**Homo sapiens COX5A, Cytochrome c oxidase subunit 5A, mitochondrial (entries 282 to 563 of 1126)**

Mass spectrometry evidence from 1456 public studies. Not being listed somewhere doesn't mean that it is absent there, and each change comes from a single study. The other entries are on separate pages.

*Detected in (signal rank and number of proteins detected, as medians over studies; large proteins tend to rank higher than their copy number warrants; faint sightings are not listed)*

• C3A cells  rank 500 of 3400 (1 study)
• brain endothelial cells  rank 790 of 8500 (1 study)
• conventional CD4+ T cells  rank 470 of 3000 (1 study)
• endometrial stromal cells  rank 300 of 1300 (1 study)
• ACH-3P cells  rank 440 of 2600 (1 study)
• T cells  rank 470 of 3000 (5 studies, 220 to 1300)
• RS4;11 cells  rank 660 of 5800 (1 study)
• breast tumor  rank 520 of 3700 (8 studies, middle half 380 to 710)
• SET-2 cells  rank 670 of 5900 (1 study)
• BEAS-2B cells  rank 440 of 2500 (1 study)
• small airway  rank 450 of 2600 (1 study)
• cerebellar cortex  rank 340 of 1500 (1 study)
• HFF-1 cells  rank 600 of 4700 (4 studies, 440 to 1300)
• Panc-1 cells  rank 640 of 5300 (9 studies, middle half 600 to 920)
• Ewing sarcoma cells  rank 750 of 7300 (1 study)
• SiHa cells (Homo sapiens with Human papillomavirus type 16)  rank 550 of 3900 (1 study)
• ocular surface  rank 350 of 1600 (1 study)
• monocytes  rank 470 of 2900 (4 studies, 190 to 1300)
• pancreas  rank 530 of 3600 (6 studies, 200 to 1200)
• OMM2.3 cells  rank 510 of 3300 (1 study)
• Huh7 cells  rank 740 of 7000 (12 studies, middle half 280 to 1000)
• Mono-Mac-6 cells  rank 690 of 6000 (1 study)
• SKM-1 cells  rank 690 of 6000 (1 study)
• synovial fibroblasts  rank 570 of 4100 (2 studies, 210 to 920)
• urinary bladder  rank 600 of 4600 (1 study)
• LS1034 cells  rank 790 of 7900 (1 study)
• HCT116 cells  rank 630 of 4900 (33 studies, middle half 350 to 970)
• meninges  rank 470 of 2800 (2 studies, 310 to 630)
• HepG2 cells  rank 690 of 6000 (20 studies, middle half 310 to 1600)
• H292 cells  rank 370 of 1700 (1 study)
• T-ALL cells  rank 620 of 4800 (2 studies, 290 to 960)
• gingival epithelial cells  rank 300 of 1100 (1 study)
• SD-1 cells  rank 680 of 5700 (1 study)
• Ewing sarcoma xenograft tumors (Homo sapiens with Mus musculus)  rank 670 of 5600 (1 study)
• JHOC-5 cells  rank 750 of 6900 (2 studies, 620 to 880)
• HL-60 cells  rank 610 of 4600 (6 studies, 280 to 1500)
• SK-N-BE(2) cells (Homo sapiens with Human alphaherpesvirus 3)  rank 670 of 5600 (1 study)
• Jurkat cells  rank 690 of 5900 (18 studies, middle half 400 to 1400)
• WM239A cells  rank 770 of 7200 (1 study)
• air-liquid interface bronchial epithelial cultures (Homo sapiens with Rhinovirus C)  rank 400 of 1900 (1 study)
• SW48 cells  rank 530 of 3400 (1 study)
• 293T cells  rank 670 of 5400 (2 studies, 410 to 920)
• SeAx cells  rank 540 of 3500 (1 study)
• CD4+ CAR-T cells  rank 650 of 5100 (1 study)
• AC16 cells  rank 730 of 6500 (2 studies, 330 to 1100)
• 22Rv1 cells  rank 650 of 5100 (9 studies, middle half 530 to 870)
• OVSAHO cells  rank 640 of 5000 (1 study)
• astrocytes (Homo sapiens with Severe acute respiratory syndrome coronavirus 2)  rank 680 of 5600 (1 study)
• CD8+ CAR-T cells  rank 730 of 6400 (1 study)
• cerebellum  rank 560 of 3700 (5 studies, 270 to 870)
• frontal cortex  rank 540 of 3500 (6 studies, 200 to 1300)
• iPSC-derived myoblasts  rank 700 of 5700 (1 study)
• Caco-2 cells  rank 650 of 4900 (6 studies, 240 to 2600)
• MDA-MB-415 cells  rank 590 of 4000 (1 study)
• SW1990 cells  rank 780 of 7000 (1 study)
• MM6 cells  rank 730 of 5900 (1 study)
• MDA-MB-435 cells  rank 420 of 2000 (1 study)
• MelJuSo cells  rank 670 of 5000 (2 studies, 440 to 900)
• HCC1937 cells  rank 600 of 4100 (1 study)
• liver  rank 650 of 4700 (19 studies, middle half 500 to 1400)
• patient-derived glioblastoma cells  rank 610 of 4100 (1 study)
• OE33 cells  rank 650 of 4600 (2 studies, 560 to 730)
• cardiac endothelial cells  rank 880 of 8400 (1 study)
• LUHMES cells  rank 660 of 4700 (2 studies, 400 to 920)
• CD3+ T cells  rank 540 of 3100 (1 study)
• Caco-2 cells (Homo sapiens with Severe acute respiratory syndrome coronavirus 2)  rank 690 of 5100 (4 studies, 600 to 1900)
• hepatic progenitor cells  rank 560 of 3400 (1 study)
• lentoid bodies  rank 900 of 8700 (1 study)
• NB1 cells  rank 880 of 8300 (2 studies, 350 to 1400)
• cortical neurons  rank 450 of 2200 (1 study)
• OCI-AML3 cells  rank 640 of 4300 (3 studies, 520 to 940)
• keratinocytes  rank 630 of 4200 (5 studies, 300 to 1800)
• liver endothelial cells  rank 900 of 8400 (1 study)
• epidermal keratinocytes  rank 500 of 2600 (2 studies)
• dermal fibroblasts  rank 700 of 5000 (7 studies, 210 to 1600)
• A549 cells (Homo sapiens with Influenza A virus)  rank 830 of 7100 (4 studies, 160 to 1100)
• KARPAS-45 cells  rank 570 of 3400 (1 study)
• premotor cortex  rank 600 of 3700 (1 study)
• mature scar  rank 370 of 1400 (1 study)
• HPNE cells  rank 700 of 4900 (1 study)
• pancreatic tumor  rank 710 of 5100 (4 studies, 680 to 1600)
• DAOY cells  rank 770 of 5900 (2 studies, 550 to 1000)
• neural progenitor cells  rank 810 of 6500 (4 studies, 460 to 1300)
• kidney stone  rank 200 of 400 (1 study)
• DLD-1 cells  rank 620 of 3800 (7 studies, 440 to 1200)
• H441 cells  rank 870 of 7600 (3 studies, 800 to 1700)
• pancreatic ductal adenocarcinoma cells  rank 380 of 1400 (1 study)
• HFF-1 cells (Homo sapiens with Monkeypox virus)  rank 560 of 3000 (1 study)
• PEER cells  rank 590 of 3400 (1 study)
• brain microvascular endothelial cells  rank 710 of 4900 (5 studies, 290 to 890)
• monocyte-derived mature dendritic cells (Homo sapiens with Human alphaherpesvirus 2)  rank 630 of 3900 (1 study)
• blastocyst  rank 770 of 5800 (1 study)
• T47D cells  rank 620 of 3800 (7 studies, 95 to 3800)
• RCC4 cells  rank 810 of 6300 (1 study)
• SK-N-SH cells  rank 590 of 3300 (1 study)
• UT-7 cells  rank 780 of 5900 (1 study)
• MIA PaCa-2 cells  rank 730 of 5100 (13 studies, middle half 590 to 1800)
• JeKo-1 cells  rank 760 of 5500 (1 study)
• kidney organoids  rank 610 of 3500 (1 study)
• KGN cells  rank 660 of 4100 (3 studies, 450 to 1100)
• SKOV3-IP1 cells  rank 820 of 6300 (1 study)
• epithelium overlying fibroblastic foci  rank 520 of 2500 (1 study)
• N/TERT keratinocytes  rank 710 of 4700 (1 study)
• prefrontal cortex  rank 420 of 1600 (3 studies, 160 to 1000)
• 786-O cells  rank 460 of 1900 (2 studies, 160 to 750)
• skin mast cells  rank 570 of 2900 (1 study)
• kidney cortex  rank 590 of 3100 (3 studies, 360 to 690)
• MKN45 cells  rank 520 of 2400 (1 study)
• OCI cells  rank 560 of 2900 (1 study)
• pericytes (Homo sapiens with Severe acute respiratory syndrome coronavirus 2)  rank 850 of 6500 (1 study)
• enteroids  rank 840 of 6300 (1 study)
• chronic lymphocytic leukemia cells  rank 650 of 3800 (3 studies, 150 to 1200)
• induced regulatory T cells  rank 630 of 3500 (1 study)
• LS180 cells  rank 1100 of 11000 (1 study)
• medulla oblongata  rank 570 of 2900 (1 study)
• P12-ICHIKAWA cells  rank 610 of 3300 (1 study)
• bone marrow mesenchymal stromal cells  rank 740 of 4800 (2 studies, 540 to 950)
• CD8+ T cell clones  rank 570 of 2800 (1 study)
• THP-1 macrophages  rank 740 of 4800 (9 studies, middle half 480 to 880)
• primary hepatocytes  rank 750 of 4900 (3 studies, 200 to 2200)
• lymph node  rank 480 of 2000 (1 study)
• temporal artery  rank 690 of 4200 (1 study)
• WM-266-4 cells  rank 530 of 2500 (1 study)
• A549 cells (Homo sapiens with Severe acute respiratory syndrome coronavirus 2)  rank 720 of 4500 (3 studies, 120 to 1300)
• prostate tumor xenograft  rank 420 of 1500 (1 study)
• HMC3 cells  rank 970 of 8100 (2 studies, 530 to 1400)
• Caki-1 cells  rank 500 of 2200 (3 studies, 230 to 710)
• stem cell-derived cerebral organoids  rank 800 of 5600 (1 study)
• SUP-T1 cells  rank 560 of 2700 (2 studies, 510 to 620)
• glomeruli  rank 430 of 1600 (3 studies, 380 to 780)
• cholangiocytes  rank 940 of 7500 (1 study)
• MOLT-16 cells  rank 630 of 3400 (1 study)
• BJ-5ta cells  rank 870 of 6400 (1 study)
• coronary artery  rank 320 of 880 (1 study)
• U937 cells  rank 800 of 5400 (6 studies, 340 to 1200)
• BxPC-3 cells  rank 640 of 3300 (3 studies, 630 to 720)
• head and neck squamous cell carcinoma tumor  rank 1100 of 9200 (1 study)
• SW480 cells  rank 840 of 5800 (7 studies, 160 to 1900)
• neurons  rank 840 of 5800 (1 study)
• CCRF-CEM cells  rank 670 of 3600 (1 study)
• cultured cancer cells  rank 1000 of 8300 (1 study)
• cerebral organoids  rank 840 of 5700 (8 studies, middle half 570 to 1400)
• AGS cells  rank 810 of 5300 (3 studies, 280 to 1500)
• paraganglioma  rank 660 of 3500 (1 study)
• A1847 cells  rank 740 of 4400 (1 study)
• pancreatic stroma  rank 820 of 5300 (1 study)
• double-positive cells  rank 860 of 5800 (1 study)
• mature monocyte-derived dendritic cells (Homo sapiens with human herpesvirus 2)  rank 700 of 3800 (1 study)
• HUVEC  rank 920 of 6500 (5 studies, 590 to 1100)
• coronary artery smooth muscle cells  rank 690 of 3600 (2 studies, 590 to 780)
• C1R cells  rank 540 of 2200 (1 study)
• AML blasts  rank 870 of 5800 (2 studies, 400 to 1300)
• activated CD4+ T cells  rank 670 of 3400 (1 study)
• cortical plate  rank 580 of 2600 (1 study)
• MM.1S cells  rank 860 of 5600 (8 studies, middle half 720 to 1800)
• visceral adipose tissue  rank 550 of 2300 (3 studies, 450 to 670)
• ME-1 cells  rank 880 of 5800 (1 study)
• blood outgrowth endothelial cells  rank 1100 of 8300 (1 study)
• prostate  rank 590 of 2500 (3 studies, 230 to 1200)
• glioblastoma  rank 700 of 3600 (7 studies, 290 to 4300)
• glioblastoma tumor  rank 650 of 3100 (1 study)
• Expi293F cells  rank 680 of 3400 (1 study)
• pluripotent stem cell-derived neurons  rank 750 of 4100 (1 study)
• subcutaneous adipose tissue  rank 650 of 3100 (4 studies, 280 to 780)
• colon cancer cells  rank 920 of 6100 (1 study)
• Tig120 fibroblasts  rank 690 of 3500 (1 study)
• ovarian carcinoma  rank 780 of 4400 (1 study)
• K562 cells  rank 910 of 5900 (24 studies, middle half 390 to 1600)
• SUM159PT cells  rank 880 of 5500 (5 studies, 260 to 3400)
• NUGC-4 cells  rank 570 of 2300 (1 study)
• craniopharyngioma  rank 710 of 3600 (1 study)
• IGROV1 cells  rank 860 of 5200 (1 study)
• lung fibroblasts on scaffold  rank 240 of 390 (1 study)
• frontal lobe  rank 650 of 3000 (1 study)
• 293T cells (Homo sapiens with Severe acute respiratory syndrome coronavirus 2)  rank 1000 of 7600 (1 study)
• U2OS cells  rank 960 of 6400 (15 studies, middle half 680 to 1500)
• BT-20 cells  rank 930 of 6000 (2 studies, 500 to 1400)
• HaCaT cells  rank 600 of 2500 (9 studies, middle half 430 to 830)
• U251 cells  rank 890 of 5400 (3 studies, 530 to 1400)
• A375R cells  rank 910 of 5600 (1 study)
• MCF10A cells  rank 710 of 3400 (9 studies, middle half 480 to 750)
• iPSC-derived macrophages  rank 810 of 4500 (4 studies, 170 to 2800)
• KURAMOCHI cells  rank 860 of 5100 (1 study)
• testicular peritubular cells  rank 610 of 2600 (2 studies, 420 to 810)
• HAP1 cells  rank 1000 of 7000 (11 studies, middle half 590 to 1700)
• pancreatic cancer cell lines  rank 720 of 3500 (1 study)
• platelets  rank 680 of 3100 (7 studies, 360 to 2200)
• skeletal muscle organoids  rank 370 of 920 (1 study)
• umbilical vein endothelial cells  rank 780 of 4100 (6 studies, 280 to 1600)
• pancreatic β-like cell spheroids  rank 590 of 2400 (1 study)
• neural stem cells  rank 1100 of 8400 (2 studies, 490 to 1700)
• brainstem  rank 780 of 4000 (1 study)
• Calu-3 cells (Homo sapiens with Severe acute respiratory syndrome coronavirus 2)  rank 1100 of 7400 (4 studies, 720 to 2600)
• liver sinusoidal endothelial cells  rank 1000 of 6800 (1 study)
• prostate tumor orthograft (Homo sapiens with Mus musculus)  rank 670 of 3000 (1 study)
• buccal epithelial cells  rank 260 of 440 (1 study)
• LOUCY cells  rank 750 of 3600 (1 study)
• naive pluripotent stem cells  rank 810 of 4300 (1 study)
• iPSC-derived neural stem cells (Homo sapiens with Dengue virus)  rank 480 of 1500 (1 study)
• pericytes  rank 1000 of 6500 (1 study)
• PNT1A cells  rank 900 of 5300 (1 study)
• SK-N-SH cells (Homo sapiens with Japanese encephalitis virus)  rank 700 of 3200 (1 study)
• BT12 cells  rank 610 of 2400 (1 study)
• MOLT-4 cells  rank 940 of 5600 (2 studies, 700 to 1200)
• trophoblast stem cells  rank 910 of 5200 (2 studies, 830 to 990)
• HEK293T cells (Homo sapiens with Human immunodeficiency virus 2)  rank 360 of 820 (1 study)
• meningioma  rank 460 of 1300 (2 studies, 87 to 830)
• sputum  rank 640 of 2600 (1 study)
• SK-N-SH cells (Homo sapiens with West Nile virus)  rank 720 of 3200 (1 study)
• monocyte-derived mature dendritic cells  rank 790 of 3900 (1 study)
• RKO cells  rank 910 of 5100 (6 studies, 580 to 2100)
• brain parenchyma  rank 300 of 570 (1 study)
• fibroblasts  rank 880 of 4700 (5 studies, 440 to 2300)
• NCI-H660 cells  rank 1200 of 9500 (1 study)
• ALL-SIL cells  rank 740 of 3300 (1 study)
• A-498 cells  rank 940 of 5300 (2 studies, 770 to 1100)
• white blood cells  rank 590 of 2100 (2 studies, 320 to 860)
• A431/CCKBR cells  rank 760 of 3500 (1 study)
• fibroblastic foci  rank 580 of 2000 (2 studies, 390 to 770)
• ES-2 cells  rank 900 of 4800 (1 study)
• cortical organoids  rank 900 of 4900 (4 studies, 550 to 2300)
• olfactory neuroepithelial cells  rank 700 of 2900 (1 study)
• monocyte-derived mature dendritic cells (Homo sapiens with Human alphaherpesvirus 1)  rank 810 of 3900 (1 study)
• gastric tumor tissue immune cells  rank 530 of 1600 (1 study)
• ECRF24 cells  rank 750 of 3300 (1 study)
• bone marrow mesenchymal stem cells  rank 830 of 4000 (3 studies, 620 to 3700)
• skin  rank 770 of 3400 (10 studies, middle half 570 to 1000)
• astrocytes (Homo sapiens with Human immunodeficiency virus 1 with Severe acute respiratory syndrome coronavirus 2)  rank 990 of 5600 (1 study)
• PC-3 cells  rank 1100 of 6600 (8 studies, middle half 900 to 1200)
• aortic smooth muscle cells  rank 960 of 5300 (1 study)
• lymphoma cell lines  rank 1300 of 9100 (1 study)
• AsPC-1 cells  rank 900 of 4600 (2 studies, 710 to 1100)
• Caki-2 cells  rank 760 of 3300 (1 study)
• Hep3B2.1-7 cells  rank 1100 of 6600 (1 study)
• LPS141 cells  rank 1100 of 6600 (1 study)
• aortic valve  rank 830 of 3800 (1 study)
• A375 cells  rank 1000 of 5800 (15 studies, middle half 610 to 1900)
• iPSC-derived neural stem cells (Homo sapiens with Zika virus)  rank 520 of 1500 (1 study)
• ACHN cells  rank 790 of 3400 (1 study)
• SK-MEL-147 cells  rank 1200 of 8000 (1 study)
• Huh7 cells (Homo sapiens with Severe acute respiratory syndrome coronavirus 2)  rank 1000 of 5900 (2 studies, 970 to 1100)
• Hs 766T cells  rank 670 of 2400 (2 studies, 550 to 790)
• skin-derived mast cells  rank 870 of 4100 (1 study)
• astrocytes  rank 860 of 4000 (3 studies, 800 to 1100)
• epidermis  rank 590 of 1900 (3 studies, 260 to 730)
• pancreatic duct-like organoids  rank 980 of 5200 (2 studies, 790 to 1200)
• Huh7 cells (Homo sapiens with SARS coronavirus)  rank 1100 of 6500 (1 study)
• HCT-15 cells  rank 1100 of 5900 (2 studies, 120 to 2000)
• HCC827 cells  rank 930 of 4500 (2 studies, 420 to 1400)
• OE19 cells  rank 790 of 3200 (1 study)
• cancer-associated fibroblasts  rank 1100 of 6700 (2 studies, 940 to 1300)
• monocytes (Homo sapiens with Zika virus)  rank 750 of 2800 (1 study)
• blood  rank 820 of 3400 (1 study)
• A549 cells (Homo sapiens with Human adenovirus C serotype 5)  rank 1100 of 5600 (1 study)
• oral squamous cell carcinoma  rank 950 of 4600 (1 study)
• fibroblasts (Homo sapiens with human cytomegalovirus)  rank 1200 of 6600 (1 study)
• NCI-H2030 cells  rank 1100 of 5600 (2 studies, 930 to 1200)
• mature monocyte-derived dendritic cells  rank 870 of 3800 (1 study)
• bone marrow plasma cells  rank 1000 of 4900 (2 studies, 340 to 1700)
• skin fibroblasts  rank 940 of 4400 (7 studies, 420 to 2100)
• HPAF-II cells  rank 740 of 2700 (3 studies, 150 to 830)
• peripheral blood mononuclear cells  rank 1100 of 6100 (4 studies, 600 to 2100)
• Hs 578T cells  rank 1100 of 5800 (1 study)
• SUIT-2 cells  rank 690 of 2300 (2 studies, 560 to 820)
• lung  rank 820 of 3200 (10 studies, middle half 490 to 960)
• iPS cells  rank 840 of 3400 (5 studies, 490 to 1100)
• iPSC-derived neural stem cells  rank 560 of 1500 (1 study)
• H226 cells  rank 810 of 3100 (1 study)
• melanoma tumor  rank 760 of 2700 (1 study)
• breast lobules  rank 440 of 900 (1 study)
• BT-474 cells  rank 1100 of 6100 (3 studies, 350 to 2800)
• MKL-1 cells (Homo sapiens with Merkel cell polyomavirus)  rank 920 of 3900 (1 study)
• bronchial epithelial cells  rank 890 of 3700 (3 studies, 580 to 1100)
• oocytes  rank 640 of 1900 (1 study)
• HEK293T cells (Homo sapiens with Human immunodeficiency virus 1)  rank 410 of 800 (1 study)
• HPDE cells  rank 740 of 2500 (1 study)
• iPSC-derived astrocytes (Homo sapiens with JC polyomavirus)  rank 1300 of 7600 (1 study)
• KM12 cells  rank 1200 of 6700 (1 study)
• NIH:OVCAR-3 cells  rank 1000 of 4900 (1 study)
• NCI-H1650 cells  rank 860 of 3300 (1 study)
• QH cells  rank 880 of 3500 (1 study)
• ileum  rank 890 of 3500 (1 study)